## RSL1D1, Ribosomal L1 domain containing 1, Sus scrofa

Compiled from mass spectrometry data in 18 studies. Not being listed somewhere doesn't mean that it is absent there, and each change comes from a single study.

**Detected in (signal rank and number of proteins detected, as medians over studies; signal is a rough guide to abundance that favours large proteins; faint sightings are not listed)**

- pancreatic ductal organoids  rank 620 of 8300 (1 study)
- IPEC-J2 cells (Sus scrofa with Salmonella enterica)  rank 380 of 2100 (1 study)
- IPEC-J2 cells  rank 380 of 2000 (1 study)
- ileum  rank 710 of 3300 (1 study)
- pancreas  rank 1300 of 6500 (2 studies, 1200 to 1400)
- jejunum  rank 940 of 3500 (1 study)
- anterior pituitary cells  rank 1300 of 6400 (1 study)
- granulosa cells  rank 1100 of 3700 (2 studies, 1000 to 1200)
- peripheral blood mononuclear cells  rank 980 of 2800 (1 study)
- cecum  rank 1300 of 3500 (1 study)
- duodenum  rank 1300 of 3500 (1 study)
- stomach pylorus  rank 1400 of 3000 (1 study)
- stomach fundus  rank 1200 of 2400 (1 study)
- distal colon  rank 1500 of 3200 (1 study)
- lung  rank 2200 of 6100 (1 study)
- longissimus dorsi muscle  rank 2200 of 5100 (1 study)
- kidney  rank 1800 of 3300 (1 study)
- left atrium  rank 2400 of 5200 (1 study)
- left ventricle  rank 2300 of 5000 (1 study)
- proximal colon  rank 2000 of 3500 (1 study)
- right ventricle  rank 2400 of 5000 (1 study)
- right atrium  rank 2600 of 5200 (1 study)
- caudate nucleus  rank 3000 of 5100 (1 study)
- liver  rank 3200 of 5600 (1 study)
- endometrium  rank 3300 of 5100 (1 study)
- lung  rank 3200 of 4600 (1 study)
- pituitary gland  rank 4400 of 6400 (1 study)